POLA1 DNA polymerase in Gallus gallus [A0A8V0X4G3]

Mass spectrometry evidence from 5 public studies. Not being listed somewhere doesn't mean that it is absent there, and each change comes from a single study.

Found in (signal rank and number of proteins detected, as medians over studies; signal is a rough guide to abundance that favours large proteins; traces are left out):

* bursa of Fabricius (Gallus gallus with Reticuloendotheliosis virus)  #860 of 5600 (1 study)
* DT40 cells  #1600 of 5100 (2 studies, 1400 to 1800)
* midbrain  #2300 of 5800 (1 study)
* chondrogenic micromass culture  #2700 of 5900 (1 study)

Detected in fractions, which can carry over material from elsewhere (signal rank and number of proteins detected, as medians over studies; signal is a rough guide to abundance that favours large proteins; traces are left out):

* DT40 cells, chromatin  #320 of 4200 (1 study)

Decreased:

* day 6 vs day 1 of chondrogenic culture [chondrogenic micromass cultures from chicken embryonic limb bud chondroprogenitor cells]: 2.4-fold (n=3)